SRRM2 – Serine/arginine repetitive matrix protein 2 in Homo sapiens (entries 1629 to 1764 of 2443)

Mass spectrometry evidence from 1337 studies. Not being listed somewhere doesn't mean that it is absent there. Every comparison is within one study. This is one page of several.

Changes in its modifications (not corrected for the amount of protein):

S204 phosphorylation (Q9UQ35): human pluripotent stem cells differentiating into cerebral organoids | 4 days vs 0 min of differentiation | 1.4× lower (n=4)
S204 phosphorylation (Q9UQ35): human pluripotent stem cells differentiating into cerebral organoids | 8 days vs 0 min of differentiation | 1.5× lower (n=4)
S204 phosphorylation (Q9UQ35): human U251 glioblastoma cells | 10 µM ALGERNON (72 h) vs untreated | 5.4× higher (n=4)
S2042 phosphorylation (Q9UQ35): human 59M ovarian cancer cells | CT45 siRNA vs control siRNA, untreated | 2.2× higher (n=4)
S2044 phosphorylation (Q9UQ35): human NCI-H358 lung cancer cells | MRTX1257 (24 h) vs DMSO | 1.7× higher (n=4)
S2044 phosphorylation (Q9UQ35): human MIA PaCa-2 pancreatic cancer cells | MRTX1257 (24 h) vs DMSO | 1.6× higher (n=4)
S2044 phosphorylation (Q9UQ35): human PANC-1 pancreatic carcinoma cells | vvDD-IL2 vaccinia virus infection vs mock | 1.5× higher (n=4)
S2044 phosphorylation (Q9UQ35): human SW-480 colorectal adenocarcinoma cells | LB-100 (4 µM, 12 h) vs untreated | 1.5× lower (n=4)
S2044 phosphorylation (Q9UQ35): human SW837 colorectal cancer cells | MRTX1257 (24 h) vs DMSO | 1.9× higher (n=4)
S2044 phosphorylation (Q9UQ35): human SW837 colorectal cancer cells | MRTX1257 (72 h) vs DMSO | 2.3× higher (n=4)
S2044 and/or S2046 phosphorylation (Q9UQ35): human 59M ovarian cancer cells | CT45 siRNA vs control siRNA, untreated | 1.7× higher (n=4)
S2044 and/or S2046 phosphorylation (Q9UQ35): human 59M ovarian cancer cells | CT45 siRNA vs control siRNA, carboplatin | 2× higher (n=4)
S2044 and/or S2046 phosphorylation (Q9UQ35): human OVCAR5 ovarian cancer cells | cisplatin for 24 h vs untreated, V5 control cells | 2.9× higher (n=4)
S2044 and/or S2046 phosphorylation (Q9UQ35): differentiated human SGBS adipocytes at day 12 vs human SGBS preadipocytes | differentiated adipocytes (solvent) vs preadipocytes | 1.6× lower (n=4)
S2046 phosphorylation (Q9UQ35): human MM.1S multiple myeloma cells | z-VAD-FMK added to carfilzomib vs carfilzomib alone | 7.4× lower (n=3)
S2046 phosphorylation (Q9UQ35): human PANC-1 pancreatic carcinoma cells | vvDD-IL2 vaccinia virus infection vs mock | 1.6× higher (n=4)
S2046 phosphorylation (Q9UQ35): human pluripotent stem cells differentiating into cerebral organoids | 4 days vs 0 min of differentiation | 1.3× lower (n=4)
S2046 phosphorylation (Q9UQ35): human SW-480 colorectal adenocarcinoma cells | LB-100 (4 µM, 12 h) vs untreated | 1.5× lower (n=4)
S2046 phosphorylation (Q9UQ35): human SW837 colorectal cancer cells | MRTX1257 (72 h) vs DMSO | 3.8× higher (n=4)
S2067 phosphorylation (Q9UQ35): human 59M ovarian cancer cells | CT45 siRNA vs control siRNA, untreated | 1.9× higher (n=4)
S2067 phosphorylation (Q9UQ35): human 59M ovarian cancer cells | CT45 siRNA vs control siRNA, carboplatin | 2.5× higher (n=4)
S2067 phosphorylation (Q9UQ35): human BE(2)-C MYCN-amplified neuroblastoma cells | MitoQ vs untreated | 7.6× higher (n=3)
S2067 phosphorylation (Q9UQ35): human BE(2)-C MYCN-amplified neuroblastoma cells | vincristine vs untreated | 2.7× higher (n=3)
S2067 phosphorylation (Q9UQ35): human retinal pigment epithelial cells | okadaic acid vs untreated | 1.3× lower (n=3)
S2067 and/or T2069 and/or S2071 phosphorylation (Q9UQ35): human ML-1 cells | 10% serum (10 min) vs untreated | 1.5× lower (n=4)
S2067 and/or T2069 and/or S2071 phosphorylation (Q9UQ35): differentiated human SGBS adipocytes at day 12 vs human SGBS preadipocytes | differentiated adipocytes (solvent) vs preadipocytes | 3× lower (n=4)
S2071 phosphorylation (Q9UQ35): human 59M ovarian cancer cells | CT45 siRNA vs control siRNA, untreated | 1.9× higher (n=4)
S2071 phosphorylation (Q9UQ35): human 59M ovarian cancer cells | CT45 siRNA vs control siRNA, carboplatin | 2.5× higher (n=4)
S2071 phosphorylation (Q9UQ35): human retinal pigment epithelial cells | okadaic acid vs untreated | 1.3× lower (n=3)
S2090 phosphorylation (Q9UQ35): human SW837 colorectal cancer cells | MRTX1257 (72 h) vs DMSO | 5.1× higher (n=4)
S2090 and/or T2092 phosphorylation (Q9UQ35): human Jurkat T cells | activation for 6 h vs unstimulated | 1.9× lower (n=3)
S2090 and/or T2092 phosphorylation (Q9UQ35): human Jurkat T cells | activation for 18 h vs unstimulated | 1.6× lower (n=3)
S2100 phosphorylation (Q9UQ35): human 59M ovarian cancer cells | CT45 siRNA vs control siRNA, untreated | 2.2× higher (n=4)
S2100 phosphorylation (Q9UQ35): human 59M ovarian cancer cells | CT45 siRNA vs control siRNA, carboplatin | 1.9× higher (n=4)
S2100 phosphorylation (Q9UQ35): human MM.1S multiple myeloma cells | z-VAD-FMK added to carfilzomib vs carfilzomib alone | 1.7× lower (n=3)
S2102 phosphorylation (Q9UQ35): human 59M ovarian cancer cells | CT45 siRNA vs control siRNA, untreated | 2.3× higher (n=4)
S2102 phosphorylation (Q9UQ35): human MM.1S multiple myeloma cells | z-VAD-FMK added to carfilzomib vs carfilzomib alone | 1.7× lower (n=3)
S2121 phosphorylation (Q9UQ35): human cardiac myocytes (HCM) in culture | 10% serum (10 min) vs untreated | 2.3× lower (n=4)
S2121 phosphorylation (Q9UQ35): human DLD-1 cells | 10% serum (10 min) vs untreated | 1.7× lower (n=4)
S2121 phosphorylation (Q9UQ35): mononuclear cells from acute myeloid leukemia patient blood, snap-frozen | overnight delay vs direct processing, both snap-frozen | 2.7× lower (n=2)
S2121 phosphorylation (Q9UQ35): human ML-1 cells | 10% serum (10 min) vs untreated | 1.7× lower (n=4)
S2121 phosphorylation (Q9UQ35): human OVCAR5 ovarian cancer cells | cisplatin for 24 h vs untreated, V5 control cells | 2.5× higher (n=4)
S2121 phosphorylation (Q9UQ35): human retinal pigment epithelial cells | USP7 inhibitor (2 h) vs untreated | 2.1× lower (n=3)
S2121 phosphorylation (Q9UQ35): human retinal pigment epithelial cells | USP7 inhibitor (4 h) vs untreated | 1.8× lower (n=2)
S2121 phosphorylation (Q9UQ35): differentiated human SGBS adipocytes at day 12 vs human SGBS preadipocytes | differentiated adipocytes (solvent) vs preadipocytes | quantified only in preadipocytes (n=4)
S2123 phosphorylation (Q9UQ35): human H1975 lung adenocarcinoma cells | osimertinib-resistant AZR4 vs sensitive parental, both treated with 50 nM osimertinib for 1 h | 1.6× lower (n=3)
S2123 phosphorylation (Q9UQ35): left ventricle myocardium of adult humans | advanced heart failure vs non-failing control | 1.9× higher (n=8)
S2123 phosphorylation (Q9UQ35): mononuclear cells from acute myeloid leukemia patient blood, snap-frozen | overnight delay vs direct processing, both snap-frozen | 2.4× lower (n=2)
S2123 phosphorylation (Q9UQ35): human retinal pigment epithelial cells | USP7 inhibitor (4 h) vs untreated | 1.3× lower (n=2)
S2132 phosphorylation (Q9UQ35): human cardiac myocytes (HCM) in culture | 10% serum (10 min) vs untreated | 1.6× lower (n=4)
S2132 phosphorylation (Q9UQ35): human HMEC-1 microvascular endothelial cells | cardiac progenitor cell EVs (30 min) vs PBS | 1.5× lower (n=3)
S2132 phosphorylation (Q9UQ35): human Jurkat T cells | activation for 15 min vs unstimulated | 2.2× higher (n=3)
S2132 phosphorylation (Q9UQ35): human OVCAR5 ovarian cancer cells | cisplatin for 24 h vs untreated, V5 control cells | 1.8× higher (n=4)
S2132 phosphorylation (Q9UQ35): human retinal pigment epithelial cells | USP7 inhibitor (2 h) vs untreated | 1.3× lower (n=3)
S2132 phosphorylation (Q9UQ35): differentiated human SGBS adipocytes at day 12 vs human SGBS preadipocytes | differentiated adipocytes (solvent) vs preadipocytes | 5.2× lower (n=4)
S2132 phosphorylation (Q9UQ35): human SW-480 colorectal adenocarcinoma cells | LB-100 (4 µM, 12 h) vs untreated | 2.2× lower (n=4)
S2155 phosphorylation (Q9UQ35): human DLD-1 cells | 10% serum (10 min) vs untreated | 9.2× lower (n=4)
S2155 phosphorylation (Q9UQ35): human ML-1 cells | 10% serum (10 min) vs untreated | 3.1× lower (n=4)
S222 phosphorylation (Q9UQ35): human D425 medulloblastoma cells | bFGF (50 ng/ml, 5 min) vs PBS, both with DMSO pretreatment | 1.5× lower (n=3)
S222 phosphorylation (Q9UQ35): human D425 medulloblastoma cells | bFGF (50 ng/ml, 5 min) vs PBS, both with C7 pretreatment | 1.9× lower (n=2)
S222 phosphorylation (Q9UQ35): human D425 medulloblastoma cells | bFGF (50 ng/ml, 5 min) vs PBS, both with Prostetin pretreatment | 1.6× lower (n=3)
S2272 phosphorylation (Q9UQ35): human A549-ACE2 cells | SARS-CoV-2 infection (24 h) vs mock | 1.8× higher (n=3)
S2272 phosphorylation (Q9UQ35): human BT-474 cells | 10% serum (10 min) vs untreated | 1.7× higher (n=4)
S2272 phosphorylation (Q9UQ35): human cardiac myocytes (HCM) in culture | 10% serum (10 min) vs untreated | 3.9× higher (n=4)
S2272 phosphorylation (Q9UQ35): human DLD-1 cells | 10% serum (10 min) vs untreated | 2.3× higher (n=4)
S2272 phosphorylation (Q9UQ35): human HaCaT cells | 10% serum (10 min) vs untreated | 1.7× higher (n=4)
S2272 phosphorylation (Q9UQ35): human HCT116 cells | Salmonella infection (30 min) vs uninfected | 3.2× higher (n=3)
S2272 phosphorylation (Q9UQ35): human HCT116 cells | Salmonella infection (2 h) vs uninfected | 1.7× higher (n=3)
S2272 phosphorylation (Q9UQ35): human HCT116 cells | Salmonella infection for 2 h vs 30 min | 1.6× lower (n=3)
S2272 phosphorylation (Q9UQ35): human Jurkat T cells | activation for 15 min vs unstimulated | 4.5× higher (n=3)
S2272 phosphorylation (Q9UQ35): human Jurkat T cells | activation for 6 h vs unstimulated | 4.1× higher (n=3)
S2272 phosphorylation (Q9UQ35): human Jurkat T cells | activation for 18 h vs unstimulated | 2.5× higher (n=3)
S2272 phosphorylation (Q9UQ35): human MIA PaCa-2 cells | 10% serum (10 min) vs untreated | 1.5× higher (n=4)
S2272 phosphorylation (Q9UQ35): human ML-1 cells | 10% serum (10 min) vs untreated | 2.2× higher (n=4)
S2272 phosphorylation (Q9UQ35): human RPE1 epithelial cells | DYRK1B-SFB overexpression (doxycycline, 36 h) vs DYRK1B control line | 1.3× lower (n=2)
S2272 phosphorylation (Q9UQ35): human RPE-1 retinal pigment epithelial cells | kinase-dead DYRK1A(K188R)-SFB vs wild-type DYRK1A-SFB overexpression | 1.5× higher (n=4)
S2272 phosphorylation (Q9UQ35): differentiated human SGBS adipocytes at day 12 | 2 µM rosiglitazone vs solvent control | 11× higher (n=4)
S2272 phosphorylation (Q9UQ35): differentiated human SGBS adipocytes at day 12 vs human SGBS preadipocytes | differentiated adipocytes (solvent) vs preadipocytes | 15× lower (n=4)
S2272 phosphorylation (Q9UQ35): human skin-derived mast cells cultured from skin | SCF (8 min) vs untreated | 4.7× higher (n=3)
S2272 phosphorylation (Q9UQ35): human skin-derived mast cells cultured from skin | SCF (30 min) vs untreated | 3.7× higher (n=3)
S2272 phosphorylation (Q9UQ35): human skin-derived mast cells cultured from foreskin tissue | SCF (8 min) vs untreated | 4.7× higher (n=3)
S2272 phosphorylation (Q9UQ35): human skin-derived mast cells cultured from foreskin tissue | SCF (30 min) vs untreated | 3.7× higher (n=3)
S2272 phosphorylation (Q9UQ35): human SW-480 colorectal adenocarcinoma cells | LB-100 (4 µM, 12 h) vs untreated | 1.5× higher (n=4)
S2272 phosphorylation (Q9UQ35): human U251 glioblastoma cells | 10 µM ALGERNON (72 h) vs untreated | 1.7× higher (n=4)
S231 phosphorylation (Q9UQ35): human OVCAR-8 ovarian cancer cells | brigatinib (2.5 µM, 24 h) vs untreated | 1.5× higher (n=3)
S231 phosphorylation (Q9UQ35): human SW837 colorectal cancer cells | MRTX1257 (72 h) vs DMSO | 1.4× higher (n=4)
S2335 phosphorylation (Q9UQ35): human cardiac myocytes (HCM) in culture | 10% serum (10 min) vs untreated | 7.1× higher (n=4)
S2335 phosphorylation (Q9UQ35): human ML-1 cells | 10% serum (10 min) vs untreated | 54× higher (n=4)
S2343 phosphorylation (Q9UQ35): human cardiac myocytes (HCM) in culture | 10% serum (10 min) vs untreated | 8.7× higher (n=4)
S2343 phosphorylation (Q9UQ35): human DLD-1 cells | 10% serum (10 min) vs untreated | 2.3× higher (n=4)
S2343 phosphorylation (Q9UQ35): human ML-1 cells | 10% serum (10 min) vs untreated | 4.6× higher (n=4)
S2365 phosphorylation (Q9UQ35): human BL-2 Burkitt lymphoma cells | 30 min anti-IgM stimulation vs unstimulated, both with DMSO solvent | 2.8× lower (n=2)
S2365 phosphorylation (Q9UQ35): human HCT116 cells | Salmonella infection (30 min) vs uninfected | 1.8× lower (n=3)
S2365 phosphorylation (Q9UQ35): human HCT116 cells | Salmonella infection (2 h) vs uninfected | 2.5× lower (n=3)
S2365 phosphorylation (Q9UQ35): human PANC-1 pancreatic carcinoma cells | vvDD-IL2 vaccinia virus infection vs mock | 1.3× lower (n=4)
S2382 phosphorylation (Q9UQ35): human RPE-1 retinal pigment epithelial cells | DYRK1A(WT)-SFB overexpression vs parental | 1.5× lower (n=4)
S2382 phosphorylation (Q9UQ35): human RPE-1 retinal pigment epithelial cells | kinase-dead DYRK1A(K188R)-SFB vs wild-type DYRK1A-SFB overexpression | 1.8× higher (n=4)
S2382 phosphorylation (Q9UQ35): human skin-derived mast cells cultured from skin | SCF (8 min) vs untreated | 1.9× higher (n=3)
S2382 phosphorylation (Q9UQ35): human skin-derived mast cells cultured from skin | SCF (30 min) vs untreated | 1.8× higher (n=3)
S2382 phosphorylation (Q9UQ35): human skin-derived mast cells cultured from foreskin tissue | SCF (8 min) vs untreated | 1.9× higher (n=3)
S2382 phosphorylation (Q9UQ35): human skin-derived mast cells cultured from foreskin tissue | SCF (30 min) vs untreated | 1.8× higher (n=3)
S2382 phosphorylation (Q9UQ35): human U251 glioblastoma cells | 10 µM ALGERNON (72 h) vs untreated | 1.9× higher (n=4)
S2388 phosphorylation (Q9UQ35): human ML-1 cells | 10% serum (10 min) vs untreated | 5.3× higher (n=4)
S2398 phosphorylation (Q9UQ35): human MM.1S multiple myeloma cells | z-VAD-FMK added to carfilzomib vs carfilzomib alone | 1.6× lower (n=3)
S2398 phosphorylation (Q9UQ35): human RPE-1 retinal pigment epithelial cells | kinase-dead DYRK1A(K188R)-SFB vs wild-type DYRK1A-SFB overexpression | 2× lower (n=4)
S2398 phosphorylation (Q9UQ35): human SW-480 colorectal adenocarcinoma cells | LB-100 (4 µM, 12 h) vs untreated | 1.5× lower (n=4)
S2398 phosphorylation (Q9UQ35): CMAS knockout THP-1 macrophages stimulated with LPS | lipid-tethered Siglec-9 glycopolypeptide vs vehicle, both with LPS for 5 min | 1.4× lower (n=3)
S2398 phosphorylation (Q9UQ35): human U2OS cells | longdaysin (10 µM, 48 h) vs DMSO | 1.3× lower (n=3)
S2407 phosphorylation (Q9UQ35): human MCF7 breast cancer cells | long-term oestrogen deprivation (LTED) vs estradiol-supplemented wild type | 3.2× higher (n=3)
S2407 phosphorylation (Q9UQ35): human SW837 colorectal cancer cells | MRTX1257 (72 h) vs DMSO | 1.3× higher (n=4)
S2415 phosphorylation (Q9UQ35): human OVCAR-8 ovarian cancer cells | brigatinib (2.5 µM, 1 h) vs untreated | 1.7× lower (n=3)
S2417 phosphorylation (Q9UQ35): differentiated human SGBS adipocytes at day 12 vs human SGBS preadipocytes | differentiated adipocytes (solvent) vs preadipocytes | quantified only in solvent (n=4)
S2426 phosphorylation (Q9UQ35): human 5637 bladder cancer cells | hypoxia and glucose deprivation vs normoxia and glucose-replete | 1.8× higher (n=3)
S2426 phosphorylation (Q9UQ35): human 59M ovarian cancer cells | CT45 siRNA vs control siRNA, untreated | 1.7× lower (n=4)
S2426 phosphorylation (Q9UQ35): human primary CD8+ T cells | prostaglandin E2 vs untreated | 5.1× higher (n=5)
S2426 phosphorylation (Q9UQ35): human retinal pigment epithelial cells | okadaic acid vs untreated | 1.5× lower (n=3)
S2438 phosphorylation (Q9UQ35): human MIA PaCa-2 pancreatic cancer cells | MRTX1257 (24 h) vs DMSO | 1.3× higher (n=4)
S2449 phosphorylation (Q9UQ35): human HMEC-1 microvascular endothelial cells | calcium ionophore-derived EVs (30 min) vs PBS | 1.5× lower (n=3)
S2449 phosphorylation (Q9UQ35): human Jurkat T cells | activation for 6 h vs unstimulated | 2.8× lower (n=3)
S2449 phosphorylation (Q9UQ35): human Jurkat T cells | activation for 18 h vs unstimulated | 1.8× lower (n=3)
S2449 phosphorylation (Q9UQ35): human MDA-MB-231 breast cancer cells | 500 nM HSND80 (24 h) vs DMSO | 2.6× higher (n=4)
S2449 phosphorylation (Q9UQ35): human OVCAR5 ovarian cancer cells | cisplatin for 24 h vs untreated, V5 control cells | 2.2× higher (n=4)
S2449 phosphorylation (Q9UQ35): human OVCAR5 ovarian cancer cells | cisplatin for 24 h vs untreated, V5-CT45 cells | 2.1× higher (n=4)
S2449 phosphorylation (Q9UQ35): human RPE-1 retinal pigment epithelial cells | DYRK1A(WT)-SFB overexpression vs parental | 1.5× higher (n=4)
S2449 phosphorylation (Q9UQ35): human RPE-1 retinal pigment epithelial cells | kinase-dead DYRK1A(K188R)-SFB vs wild-type DYRK1A-SFB overexpression | 1.4× lower (n=4)
S2449 phosphorylation (Q9UQ35): human U2OS cells | thapsigargin (1 h) vs DMSO control | 1.9× lower (n=4)
S248 phosphorylation (Q9UQ35): human 59M ovarian cancer cells | CT45 siRNA vs control siRNA, untreated | 1.6× higher (n=4)
S248 phosphorylation (Q9UQ35): human pluripotent stem cells differentiating into cerebral organoids | 4 days vs 0 min of differentiation | 1.7× lower (n=4)
S248 phosphorylation (Q9UQ35): human pluripotent stem cells differentiating into cerebral organoids | 8 days vs 0 min of differentiation | 1.7× lower (n=4)
S248 and/or S250 phosphorylation (Q9UQ35): human SW-480 colorectal adenocarcinoma cells | LB-100 (4 µM, 12 h) vs untreated | 1.7× lower (n=4)
S250 phosphorylation (Q9UQ35): human 59M ovarian cancer cells | CT45 siRNA vs control siRNA, untreated | 1.6× higher (n=4)
S250 phosphorylation (Q9UQ35): human retinal pigment epithelial cells | okadaic acid vs untreated | 1.3× lower (n=3)
S2581 phosphorylation (Q9UQ35): human 59M ovarian cancer cells | CT45 siRNA vs control siRNA, carboplatin | 2.5× lower (n=4)
S2581 phosphorylation (Q9UQ35): human OVCAR5 ovarian cancer cells | cisplatin for 24 h vs untreated, V5-CT45 cells | 2.2× lower (n=4)
S2581 phosphorylation (Q9UQ35): human pancreatic tissue | pancreatic tumor vs non-tumor tissue | 2.4× higher (n=15)
S2581 phosphorylation (Q9UQ35): human retinal pigment epithelial cells | okadaic acid vs untreated | 1.3× lower (n=3)